Title: Secreted protein (PA14_40110), Pseudomonas aeruginosa [A0A0H2Z9S1]

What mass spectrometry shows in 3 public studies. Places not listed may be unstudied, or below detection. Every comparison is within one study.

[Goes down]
* 10 µM calprotectin vs untreated — Pseudomonas aeruginosa PA14 cells grown in metal-replete chemically defined medium — 5x (n=5)
* nutrient-replete growth vs 48 h nitrogen starvation — Pseudomonas aeruginosa UCBPP-PA14 cells in MOPS minimal medium — 33x (n=4)
* 6 h vs 1 h of growth — Pseudomonas aeruginosa PA14 liquid cultures — 1.6x (n=4)